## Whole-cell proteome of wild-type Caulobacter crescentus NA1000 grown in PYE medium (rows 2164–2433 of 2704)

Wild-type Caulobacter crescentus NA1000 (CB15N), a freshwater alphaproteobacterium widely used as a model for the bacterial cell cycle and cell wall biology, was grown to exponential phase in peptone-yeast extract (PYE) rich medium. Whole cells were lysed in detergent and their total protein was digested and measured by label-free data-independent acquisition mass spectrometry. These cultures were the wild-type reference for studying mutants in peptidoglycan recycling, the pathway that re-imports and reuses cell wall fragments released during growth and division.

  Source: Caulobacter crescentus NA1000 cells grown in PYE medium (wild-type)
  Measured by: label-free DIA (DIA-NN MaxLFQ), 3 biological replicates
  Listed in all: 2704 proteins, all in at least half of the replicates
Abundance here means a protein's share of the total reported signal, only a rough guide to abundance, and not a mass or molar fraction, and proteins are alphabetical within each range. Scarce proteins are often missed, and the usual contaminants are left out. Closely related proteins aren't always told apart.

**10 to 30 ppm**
  ahpD – Alkyl hydroperoxide reductase AhpD [B8GVX4]
  arfB – Peptidyl-tRNA hydrolase family protein ArfB [A0A0H3C7J9]
  ccmA – Cytochrome c biogenesis ATP-binding export protein CcmA [A0A0H3CED0]
  CCNA_00019 – Molybdopterin-guanine dinucleotide biosynthesis protein A [A0A0H3C2J2]
  CCNA_00038 – Uncharacterized protein [A0A0H3C3M3]
  CCNA_00085 – Dienelactone hydrolase-related protein [A0A0H3C4G2]
  CCNA_00089 – MHYT/PAS-family GGDEF/EAL protein [A0A0H3C3R3]
  CCNA_00098 – Uncharacterized protein [A0A0H3C2R0]
  CCNA_00110 – RNA-binding protein ProXp-ala [A0A0H3C2S2]
  CCNA_00112 – Glyoxalase family protein [A0A0H3C4I4]
  CCNA_00118 – Porphyrin biosynthesis protein [A0A0H3C4I9]
  CCNA_00120 – Putative acetyltransferase [A0A0H3C608]
  CCNA_00136 – AmpG protein [A0A0H3C4J9]
  CCNA_00142 – UPF0102 protein CCNA_00142 [B8GXN3]
  CCNA_00180 – Type II secretion pathway protein L [A0A0H3C657]
  CCNA_00181 – Type II secretion pathway protein M [A0A0H3C2Y8]
  CCNA_00192 – Long-chain-fatty-acid--CoA ligase [A0A0H3C3Z8]
  CCNA_00213 – Ribosomal-protein-alanine acetyltransferase [A0A0H3C318]
  CCNA_00223 – Esterase lipase Family protein [A0A0H3C5F0]
  CCNA_00246 – Cyclohexanol dehydrogenase [A0A0H3C5H2]
  CCNA_00248 – Sensor histidine protein kinase [A0A0H3C350]
  CCNA_00251 – Zinc metalloprotease [A0A0H3C5H5]
  CCNA_00259 – Uncharacterized protein [A0A0H3C362]
  CCNA_00301 – Phosphotransferase family protein [A0A0H3C4Z9]
  CCNA_00319 – Acetyltransferase, GNAT family [A0A0H3C512]
  CCNA_00355 – Putative pentapeptide repeat protein [A0A0H3C6L8]
  CCNA_00365 – Ornithine decarboxylase [A0A0H3C6N1]
  CCNA_00381 – Adenine DNA glycosylase [A0A0H3C6P6]
  CCNA_00403 – Short chain dehydrogenase [A0A0H3C6R5]
  CCNA_00412 – CoA pyrophosphatase [A0A0H3C5T9]
  CCNA_00420 – Uncharacterized protein [A0A0H3C3P2]
  CCNA_00423 – Phosphohydrolase, MutT-nudix family [A0A0H3C5V5]
  CCNA_00425 – Uncharacterized protein [A0A0H3C3P6]
  CCNA_00426 – Very-short-patch-repair endonuclease [A0A0H3C4M6]
  CCNA_00427 – Uncharacterized protein [A0A0H3C5D8]
  CCNA_00481 – HipB transcriptional regulator [A0A0H3C5I2]
  CCNA_00482 – Toxin protein module HipA [A0A0H3C5Z1]
  CCNA_00499 – Uncharacterized protein [A0A0H3C4U1]
  CCNA_00501 – Glucosyltransferase [A0A0H3C602]
  CCNA_00532 – RDD domain-containing protein [A0A0H3C5P1]
  CCNA_00551 – Uncharacterized protein [A0A0H3C734]
  CCNA_00556 – Choline phosphatase [A0A0H3C739]
  CCNA_00557 – Endonuclease/exonuclease/phosphatase family protein [A0A0H3C408]
  CCNA_00578 – Family 67 glycosyl hydrolase protein [A0A0H3C783]
  CCNA_00593 – Cytochrome c family protein [A0A0H3C5U3]
  CCNA_00608 – Endopygalactorunase [A0A0H3C448]
  CCNA_00614 – Short-chain fatty acids transporter [A0A0H3C552]
  CCNA_00623 – Histidine kinase [A0A0H3C466]
  CCNA_00655 – Uncharacterized protein [A0A0H3C5Z0]
  CCNA_00665 – GAF-family sensor histidine kinase [A0A0H3C5B0]
  CCNA_00667 – Lipopolysaccharide biosynthesis protein [A0A0H3C6B7]
  CCNA_00673 – AraC-family transcriptional regulator [A0A0H3C7J2]
  CCNA_00674 – NAD(FAD)-utilizing dehydrogenase [A0A0H3C4C5]
  CCNA_00680 – 2-hydroxychromene-2-carboxylate isomerase [A0A0H3C7J7]
  CCNA_00738 – DegQ-family trypsin-like serine prototease [A0A0H3C5F5]
  CCNA_00770 – TetR family transcriptional regulator [A0A0H3C5I9]
  CCNA_00777 – PAS family GGDEF/EAL protein [A0A0H3C695]
  CCNA_00825 – 2-dehydro-3-deoxy-6-phosphogalactonate aldolase [A0A0H3C6E0]
  CCNA_00831 – Alpha-glucosidase [A0A0H3C6E5]
  CCNA_00832 – LysR-family transcriptional regulator [A0A0H3C6M6]
  CCNA_00838 – Alpha-glucosidase [A0A0H3C6M8]
  CCNA_00890 – Poly(3-hydroxyalkanoate) depolymerase [A0A0H3C6K1]
  CCNA_00908 – 3-oxoacyl-(Acyl-carrier-protein) synthase III [A0A0H3C4X0]
  CCNA_00915 – Molybdenum cofactor sulfurase related protein [A0A0H3C6N0]
  CCNA_00924 – MarR/EmrR family transcriptional regulator [A0A0H3C5Y3]
  CCNA_00965 – DnaJ-family chaperone protein [A0A0H3C526]
  CCNA_00979 – RND family efflux transporter, MFP subunit [A0A0H3C6V7]
  CCNA_00984 – Phosphinothricin N-acetyltransferase [A0A0H3C6W1]
  CCNA_00988 – Isopenicillin N epimerase [A0A0H3C673]
  CCNA_00990 – General stress protein 17O [A0A0H3C729]
  CCNA_01009 – N-formylglutamate deformylase [A0A0H3C694]
  CCNA_01014 – Cys-tRNA(Pro)/Cys-tRNA(Cys) deacylase [A0A0H3C8E7]
  CCNA_01020 – LacI-family transcriptional regulator [A0A0H3C5A4]
  CCNA_01032 – RNA polymerase ECF-type sigma factor [A0A0H3C6Z8]
  CCNA_01045 – Conserved hypothetical cytosolic protein [A0A0H3C5C5]
  CCNA_01058 – Helix-turn-helix transcriptional regulator [A0A0H3C777]
  CCNA_01071 – Alpha-ketoglutarate permease [A0A0H3C6F0]
  CCNA_01133 – DUF4199 domain-containing protein [A0A0H3C5P5]
  CCNA_01151 – DeoR-family transcriptional regulator [A0A0H3C5Q6]
  CCNA_01161 – Proton/sodium-glutamate symport protein [A0A0H3C8S5]
  CCNA_01182 – Glutathione S-transferase [A0A0H3C5T7]
  CCNA_01189 – TonB-dependent receptor [A0A0H3C7B9]
  CCNA_01227 – Alkanesulfonate monooxygenase [A0A0H3C8Y1]
  CCNA_01229 – 2-hydroxychromene-2-carboxylate isomerase [A0A0H3C6V0]
  CCNA_01230 – Arylsulfatase family protein [A0A0H3C7G1]
  CCNA_01250 – FecCD-family transporter protein [A0A0H3C6W6]
  CCNA_01273 – UPF0178 protein CCNA_01273 [B8H4A1]
  CCNA_01288 – Bcr/CflA family efflux transporter [A0A0H3C6Z2]
  CCNA_01336 – Phosphodiesterase I/nucleotide pyrophosphatase [A0A0H3C690]
  CCNA_01337 – GMC family oxidoreductase [A0A0H3C713]
  CCNA_01361 – PepSY superfamily protein [A0A0H3C6C0]
  CCNA_01363 – Histidine kinase [A0A0H3C7R0]
  CCNA_01374 – Fe-S cluster assembly ABC-type transport system, permease and ATPase components [A0A0H3C7S0]
  CCNA_01385 – rRNA methylase [A0A0H3C7Y8]
  CCNA_01388 – Methyltransferase [A0A0H3C786]
  CCNA_01392 – Glycosyltransferase involved in cell wall biogenesis [A0A0H3C6E9]
  CCNA_01408 – Phosphohydrolase, MutT/nudix family [A0A0H3C7V2]
  CCNA_01410 – Cyclohexanone monooxygenase [A0A0H3C9A6]
  CCNA_01443 – DUF1287 domain-containing protein [A0A0H3C837]
  CCNA_01494 – Cyclopropane-fatty-acyl-phospholipid synthase [A0A0H3C6R6]
  CCNA_01495 – Deoxyribodipyrimidine photolyase [A0A0H3C7H5]
  CCNA_01554 – D-mannonate oxidoreductase [A0A0H3C9R1]
  CCNA_01598 – Pyridine nucleotide-disulfide oxidoreductase [A0A0H3C8H6]
  CCNA_01600 – Methane oxygenase, PmoA family [A0A0H3C711]
  CCNA_01602 – Glutathione S-transferase [A0A0H3C8D0]
  CCNA_01607 – TVP38/TMEM64 family membrane protein [A0A0H3C8D5]
  CCNA_01609 – Alkyl sulfatase [A0A0H3C9V8]
  CCNA_01625 – Aminobenzoyl-glutamate utilization protein B [A0A0H3C7W5]
  CCNA_01628 – YCII-related domain-containing protein [A0A0H3C8F0]
  CCNA_01641 – 2-nitropropane dioxygenase family protein [A0A0H3C7X3]
  CCNA_01673 – AlphaE superfamily protein [A0A0H3C9Z8]
  CCNA_01699 – LacI-family transcriptional regulator [A0A0H3CA26]
  CCNA_01706 – BetA-family choline dehydrogenase [A0A0H3C822]
  CCNA_01785 – RiboL-PSP-HEPN domain-containing protein [A0A0H3C941]
  CCNA_01810 – Ribosome association toxin RatA [A0A0H3C8V5]
  CCNA_01828 – DUF2939 domain-containing protein [A0A0H3C8W7]
  CCNA_01831 – Tryptophan halogenase superfamily protein [A0A0H3C7I5]
  CCNA_01840 – MerR-family transcriptional regulator [A0A0H3C8X6]
  CCNA_01863 – Outer membrane efflux protein [A0A0H3C7L5]
  CCNA_01865 – Periplasmic multidrug efflux lipoprotein [A0A0H3C8Z7]
  CCNA_01877 – Acyl-CoA thioesterase II [A0A0H3C8E4]
  CCNA_01906 – Allophanate hydrolase [A0A0H3CAL6]
  CCNA_01909 – ABC transporter substrate-binding protein [A0A0H3C925]
  CCNA_01968 – Pentapeptide repeats containing protein [A0A0H3CAS8]
  CCNA_02014 – Biotin--protein ligase [A0A0H3C9M0]
  CCNA_02021 – Lipoprotein [A0A0H3CAX4]
  CCNA_02034 – Luciferase-like monooxygenase [A0A0H3C8T7]
  CCNA_02045 – Acetyl-coenzyme A synthetase [A0A0H3C820]
  CCNA_02073 – Cupin domain transcriptional regulator [A0A0H3C8W9]
  CCNA_02074 – IAA acetyltransferase [A0A0H3C9G2]
  CCNA_02099 – Probable multidrug resistance protein NorM [A0A0H3C9S4]
  CCNA_02105 – Uncharacterized protein [A0A0H3CB42]
  CCNA_02108 – TolB protein/tail-specific protease [A0A0H3C8Z5]
  CCNA_02115 – Secreted pectate lyase-family protein [A0A0H3C9J7]
  CCNA_02154 – GCN5-related N-acetyltransferase [A0A0H3C8C5]
  CCNA_02170 – Glutathione S-transferase [A0A0H3CBC9]
  CCNA_02172 – ABC-type transporter, permease component [A0A0H3C964]
  CCNA_02215 – Acyl-CoA dehydrogenase [A0A0H3C9U5]
  CCNA_02227 – LysR-family transcriptional regulator [A0A0H3CBI5]
  CCNA_02239 – GNAT family N-acetyltransferase [A0A0H3C9C0]
  CCNA_02292 – Acetyltransferase [A0A0H3CA20]
  CCNA_02303 – Gamma-glutamylcyclotransferase [A0A0H3CAC2]
  CCNA_02311 – Transcription initiation protein [A0A0H3C9H9]
  CCNA_02361 – Polysaccharide biosynthesis protein [A0A0H3C9M2]
  CCNA_02363 – Uncharacterized protein [A0A0H3CAG7]
  CCNA_02407 – Hydrolase, nudix family [A0A0H3CAK3]
  CCNA_02440 – SalR-family ligand-binding transcriptional regulator [A0A0H3CAN1]
  CCNA_02451 – Conserved hypothetical membrane protein [A0A0H3CAP1]
  CCNA_02463 – UDP-N-acetylglucosamine 4-epimerase [A0A0H3CC61]
  CCNA_02479 – Aryl-alcohol dehydrogenase [A0A0H3C967]
  CCNA_02485 – Aldehyde dehydrogenase [A0A0H3C9W8]
  CCNA_02505 – Type IV secretory pathway, VirB11 ATPase [A0A0H3C9Y5]
  CCNA_02541 – MutT/nudix family phosphohydrolase [A0A0H3CA18]
  CCNA_02613 – Rieske (2Fe-2S) domain protein [A0A0H3CA82]
  CCNA_02618 – AsnC-family transcriptional regulator [A0A0H3C9J5]
  CCNA_02630 – Uncharacterized protein [A0A0H3CB41]
  CCNA_02633 – Membrane-bound glycosyl hydrolase [A0A0H3CA98]
  CCNA_02692 – YceI-like domain protein [A0A0H3CB88]
  CCNA_02710 – Rhomboid family protease [A0A0H3CBB7]
  CCNA_02715 – Histidine kinase [A0A0H3CBC1]
  CCNA_02724 – Aldo-keto reductase [A0A0H3CBB2]
  CCNA_02752 – Histidine kinase [A0A0H3CD08]
  CCNA_02781 – Uncharacterized protein [A0A0H3CBG1]
  CCNA_02783 – Two-component response regulator [A0A0H3CD37]
  CCNA_02785 – TIR-like nucleotide binding protein [A0A0H3CAQ2]
  CCNA_02786 – Guanylate cyclase [A0A0H3CBG6]
  CCNA_02810 – PII-like signaling protein [A0A0H3CD59]
  CCNA_02851 – Alpha/beta hydrolase family protein [A0A0H3CD92]
  CCNA_02891 – Beta-galactosidase [A0A0H3CBS5]
  CCNA_02895 – TonB-dependent receptor [A0A0H3CBQ7]
  CCNA_02921 – Conserved hypothetical membrane protein [A0A0H3CBS8]
  CCNA_02931 – FlgE-related flagellar hook protein [A0A0H3CB15]
  CCNA_02940 – Methyl-accepting chemotaxis protein [A0A0H3CDH7]
  CCNA_02957 – ArsR-family transcriptional regulator [A0A0H3CDJ3]
  CCNA_02981 – AsnC-family transcriptional regulator [A0A0H3CB46]
  CCNA_02983 – Polyprenyl-phosphate beta-D-glucosyltransferase [A0A0H3CC09]
  CCNA_02993 – NADH-ubiquinone oxidoreductase [A0A0H3CBZ3]
  CCNA_02995 – Glutathione S-transferase [A0A0H3CDM5]
  CCNA_03004 – Nucleoside/nucleotide kinase [A0A0H3CC04]
  CCNA_03027 – Histidine kinase [A0A0H3CDR0]
  CCNA_03048 – Para-aminobenzoate synthetase component I [A0A0H3CAL9]
  CCNA_03054 – AraC-family transcriptional regulator [A0A0H3CC52]
  CCNA_03055 – AraC-family transcriptional regulator [A0A0H3CBA1]
  CCNA_03065 – Cytochrome c family protein [A0A0H3CC63]
  CCNA_03099 – Uncharacterized protein [A0A0H3CAR9]
  CCNA_03124 – NAD/mycothiol-dependent formaldehyde dehydrogenase [A0A0H3CBH0]
  CCNA_03131 – LytR/AlgR-family transcriptional regulator [A0A0H3CCC8]
  CCNA_03155 – PepSY-associated transmembrane protein [A0A0H3CCE6]
  CCNA_03159 – Sulfite reductase (NADPH) flavoprotein alpha-component [A0A0H3CBK6]
  CCNA_03172 – 3-oxoacyl-(Acyl-carrier protein) reductase [A0A0H3CCJ8]
  CCNA_03181 – Alcohol dehydrogenase [A0A0H3CCH1]
  CCNA_03199 – Uncharacterized protein [A0A0H3CE77]
  CCNA_03210 – MarR-family transcriptional regulator [A0A0H3CE90]
  CCNA_03217 – TetR-family transcriptional regulator [A0A0H3CBR6]
  CCNA_03218 – Periplasmic multidrug efflux lipoprotein [A0A0H3CCK1]
  CCNA_03225 – Metallo-dependent hydrolase [A0A0H3CCS1]
  CCNA_03252 – CopY/TcrY-family transcriptional regulator [A0A0H3CCU4]
  CCNA_03270 – AsnC-family transcriptional regulator [A0A0H3CEG3]
  CCNA_03283 – TIM-barrel metal-dependent hydrolase [A0A0H3CB82]
  CCNA_03333 – Histidine kinase [A0A0H3CD01]
  CCNA_03364 – UPF0276 protein CCNA_03364 [A0A0H3CEP9]
  CCNA_03369 – TspO protein [A0A0H3CEQ4]
  CCNA_03381 – Glycerophosphoryl diester phosphodiesterase [A0A0H3CC62]
  CCNA_03395 – Two-component receiver domain protein [A0A0H3CD58]
  CCNA_03426 – MarR family repressor protein [A0A0H3CD89]
  CCNA_03429 – Haloacid dehalogenase superfamily, subfamily IA [A0A0H3CEW8]
  CCNA_03432 – Aldose 1-epimerase [A0A0H3CCA0]
  CCNA_03436 – Histidine kinase [A0A0H3CBK8]
  CCNA_03437 – DUF4136 domain-containing protein [A0A0H3CCA5]
  CCNA_03449 – S-adenosylmethionine-dependent methyltransferase [A0A0H3CDB0]
  CCNA_03458 – Uncharacterized protein [A0A0H3CD52]
  CCNA_03460 – Uncharacterized protein [A0A0H3CF02]
  CCNA_03461 – Transmembrane protein (PGPGW) [A0A0H3CBN4]
  CCNA_03494 – Patatin-like phospholipase [A0A0H3CD81]
  CCNA_03498 – MarR-family transcriptional regulator [A0A0H3CBR3]
  CCNA_03508 – Ribosomal-protein-S5-alanine acetyltransferase [A0A0H3CF45]
  CCNA_03519 – PadR-family transcriptional regulator [A0A0H3CBT0]
  CCNA_03536 – Ribosomal protein L11 methyltransferase [A0A0H3CDC4]
  CCNA_03572 – DUF1330 domain-containing protein [A0A0H3CCJ9]
  CCNA_03585 – Chemotaxis receiver domain protein CheYIV [A0A0H3CFC3]
  CCNA_03593 – Ferritin-like superfamily protein [A0A0H3CDI1]
  CCNA_03595 – S-adenosylmethionine-dependent methyltransferase [A0A0H3CFD5]
  CCNA_03666 – YnbE-like lipoprotein [A0A0H3CDP7]
  CCNA_03670 – Diacylglycerol kinase related protein [A0A0H3CCS9]
  CCNA_03678 – Putative outer membrane protein [A0A0H3CFM0]
  CCNA_03690 – Spore coat polysaccharide biosynthesis protein spsF [A0A0H3CCV2]
  CCNA_03737 – UPF0235 protein CCNA_03737 [B8H6E1]
  CCNA_03747 – Glycosyltransferase [A0A0H3CCD2]
  CCNA_03756 – Cation efflux family transporter [A0A0H3CFU7]
  CCNA_03772 – HIT1 protein [A0A0H3CE99]
  CCNA_03805 – PadR-family transcriptional regulator [A0A0H3CG28]
  CCNA_03846 – Conserved hypothetical membrane protein [A0A0H3CG67]
  CCNA_03863 – Uncharacterized protein [A0A0H3CE94]
  CCNA_03949 – DUF2147 domain-containing protein [A0A0H3J445]
  cheU – CheU protein [A0A0H3C5F3]
  cydD – ABC transporter, ATP-binding protein cydD [A0A0H3C5L2]
  dnaQ – DNA polymerase III subunit epsilon [A0A0H3C3K6]
  fdhD – Sulfur carrier protein FdhD [A0A0H3C7T3]
  fixG – Polyferredoxin protein fixG [A0A0H3C861]
  fixH – Cation pump-linked membrane protein fixH [A0A0H3C9G3]
  fixI – E1-E2 cation pump ATPase fixI [A0A0H3C6P0]
  fliG – Flagellar motor switch protein FliG [A0A0H3C6V1]
  ftrA – AraC-family transcription regulator FtrA [A0A0H3CCD4]
  ftrB – CRP-family transcription regulator FtrB [A0A0H3C866]
  ftsI – Probable peptidoglycan D,D-transpeptidase FtsI [B8H0A0]
  glnA3 – Glutamine synthetase [A0A0H3CCN7]
  hemN – Coproporphyrinogen-III oxidase [A0A0H3C9G8]
  hfaE – Holdfast attachment protein [A0A0H3C9U6]
  hfsB – Polysaccharide autokinase-related protein hfsB [A0A0H3CAV0]
  parD1 – Antitoxin protein parD1 [A0A0H3C849]
  parD4 – Antitoxin protein parD4 [A0A0H3CC80]
  phd – SpoVT-AbrB family transcription factor, phd antitoxin [A0A0H3CF14]
  phyK – Two-component sensor histidine kinase PhyK [A0A0H3CDH4]
  pleC – Histidine kinase [A0A0H3CCG1]
  pssY – Polyisoprenylphosphate hexose-1-phosphotransferase pssY [A0A0H3C645]
  pulE – Type II secretion system protein E [A0A0H3C4M2]
  queG – Epoxyqueuosine reductase [A0A0H3CD15]
  relE1 – Toxin protein relE1 [A0A0H3C7Y2]
  rlmJ – Ribosomal RNA large subunit methyltransferase J [A0A0H3C6L3]
  rnhB – Ribonuclease HII [B8GZ34]
  rutA – Pyrimidine monooxygenase RutA [B8H1Q4]
  rutC – 3-aminoacrylate deaminase RutC [B8H1Q2]
  ruvA – Holliday junction branch migration complex subunit RuvA [B8H455]
  sapA – Secreted protease sapA [A0A0H3C6K3]
  scpA – Chromosome segregation and condensation protein fusion scpA [A0A0H3C8X5]
  tipR – Transcriptional regulator TipR [A0A0H3C6G9]
  tmk – Thymidylate kinase [A0A0H3C9D5]
  trhO – tRNA uridine(34) hydroxylase [B8H3F9]
  vanA – Vanillate demethylase oxygenase subunit A vanA [A0A0H3CAL1]
  xylA – Alpha-ketoglutaric semialdehyde dehydrogenase xylA [A0A0H3C801]